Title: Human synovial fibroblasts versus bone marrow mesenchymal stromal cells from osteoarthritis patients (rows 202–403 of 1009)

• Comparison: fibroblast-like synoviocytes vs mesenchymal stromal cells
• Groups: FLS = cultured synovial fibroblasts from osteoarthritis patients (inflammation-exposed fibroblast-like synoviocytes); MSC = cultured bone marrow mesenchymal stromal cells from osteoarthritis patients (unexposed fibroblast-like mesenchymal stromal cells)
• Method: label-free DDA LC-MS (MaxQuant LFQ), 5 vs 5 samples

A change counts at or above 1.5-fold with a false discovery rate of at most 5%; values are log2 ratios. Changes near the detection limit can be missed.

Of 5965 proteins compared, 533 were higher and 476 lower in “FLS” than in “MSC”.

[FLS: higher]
• CRYL1  +2.4
• PTPRA  +2.4
• CLU  +2.4
• CD68  +2.4
• XPC  +2.3
• TNS2  +2.3
• CTSL  +2.3
• IDS  +2.3
• SOD3  +2.3
• NHERF1  +2.3
• RIN1  +2.3
• SLC9A9  +2.3
• ARID2  +2.3
• ADA  +2.3
• OLFML3  +2.2
• CTSA  +2.2
• CA5B  +2.2
• SEPTIN6  +2.2
• SEPTIN10  +2.2
• ASAP3  +2.2
• AKAP12  +2.2
• CAPG  +2.2
• GBP2  +2.1
• ACADS  +2.1
• ALDH3A2  +2.1
• PARD3B  +2.1
• CKMT1A/CKMT2  +2.1
• KIF23  +2.1
• GSTM2  +2.0
• CAB39L  +2.0
• EPDR1  +2.0
• NFIC  +2.0
• PLCD3  +2.0
• ABLIM1  +2.0
• CDC42EP2  +2.0
• HSPB8  +2.0
• DAPK1  +2.0
• GM2A  +1.9
• CBR3  +1.9
• GABARAPL1  +1.9
• ICAM1  +1.9
• DCLK1  +1.9
• ABAT  +1.9
• CARHSP1  +1.9
• PODN  +1.9
• SGSH  +1.8
• SH3D19  +1.8
• NAGA  +1.8
• PDGFRA  +1.8
• MUC1  +1.8
• TNFAIP8L3  +1.8
• EPHX1  +1.8
• CILP2  +1.8
• MTCH1  +1.8
• ACSS3  +1.8
• SNX9  +1.8
• DTX3L  +1.8
• STOM  +1.8
• SYNE3  +1.8
• FTL  +1.7
• NAMPT  +1.7
• ITGB3  +1.7
• STARD5  +1.7
• CENPP  +1.7
• RHBDF1  +1.7
• VASN  +1.7
• CD81  +1.7
• TPD52L1  +1.7
• CREG1  +1.7
• GTF2E2  +1.7
• ARHGAP24  +1.7
• HEG1  +1.7
• PSMB10  +1.7
• IFITM2  +1.7
• FLRT2  +1.7
• BDH2  +1.7
• FRMD8  +1.7
• ZDHHC20  +1.7
• AHR  +1.6
• SMPD1  +1.6
• HMGB2  +1.6
• FUCA1  +1.6
• PHYHD1  +1.6
• ADAM17  +1.6
• AHNAK2  +1.6
• SRGAP1  +1.6
• CD47  +1.6
• HSPA4L  +1.6
• ENDOD1  +1.6
• APBB1IP  +1.6
• CTBS  +1.6
• TNFAIP8  +1.6
• PACSIN3  +1.6
• H6PD  +1.6
• SYNM  +1.6
• POLR2I  +1.5
• LGALS3  +1.5
• PARP9  +1.5
• DPP7  +1.5
• SEPTIN8  +1.5
• STK17B  +1.5

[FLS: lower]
• CSRP2  -2.2
• UCKL1  -2.2
• TAGLN  -2.2
• TPM2  -2.2
• SMTN  -2.2
• PTPRK  -2.2
• DNMT1  -2.1
• PDLIM7  -2.1
• GAP43  -2.1
• PXDN  -2.1
• DDX47  -2.1
• COL1A2  -2.1
• FHL3  -2.1
• PLCB4  -2.1
• KIAA1217  -2.1
• CALD1  -2.1
• BET1L  -2.1
• NCAPD2  -2.1
• RUSF1  -2.1
• CALB2  -2.0
• AFAP1  -2.0
• SGPL1  -2.0
• PCK2  -2.0
• LIMCH1  -2.0
• CCDC158  -2.0
• EZR  -2.0
• PIGBOS1  -2.0
• CCNT1  -2.0
• SELENOM  -1.9
• MYL9  -1.9
• ARHGAP29  -1.9
• GOLGA1  -1.9
• TGFB1I1  -1.8
• FZD7  -1.8
• GNG5  -1.8
• PUS7  -1.8
• WARS1  -1.8
• P4HA2  -1.8
• IFRD1  -1.8
• SERPINE1  -1.7
• TES  -1.7
• ARHGAP31  -1.7
• ACTN1  -1.7
• CROCC  -1.7
• EPHA2  -1.7
• IRF2BP1  -1.7
• COL3A1  -1.7
• ARHGEF18  -1.7
• SLC36A1  -1.7
• ZYX  -1.7
• LIMS2  -1.7
• COL12A1  -1.7
• LRP10  -1.7
• PGM2L1  -1.6
• CA13  -1.6
• PTGES  -1.6
• GNA14  -1.6
• ZMYM2  -1.6
• NSA2  -1.6
• SERPINH1  -1.6
• POTEE  -1.6
• C1orf198  -1.6
• GARS1  -1.6
• DNAJC25  -1.6
• HMGN1  -1.6
• PTK7  -1.6
• MOCOS  -1.6
• PAWR  -1.6
• PYCR1  -1.6
• MYH9  -1.6
• ANKRD44  -1.6
• GFPT1  -1.5
• EPHB2  -1.5
• RAB11FIP1  -1.5
• CCDC9B  -1.5
• ARHGEF2  -1.5
• TSEN15  -1.5
• NMD3  -1.5
• TOMM5  -1.5
• BCAR1  -1.5
• VASP  -1.5
• VLDLR  -1.5
• ANKRD11  -1.5
• FBN1  -1.5
• YARS1  -1.5
• SREK1  -1.5
• SLC1A4  -1.5
• SLC16A3  -1.5
• DMD  -1.5
• GLI2  -1.5
• LTBP2  -1.5
• NHERF2  -1.4
• CLDN11  -1.4
• COG6  -1.4
• TAGLN2  -1.4
• SPECC1  -1.4
• ALDH1B1  -1.4
• RAP1GDS1  -1.4
• MMGT1  -1.4
• GGA1  -1.4
• RPL36AL  -1.4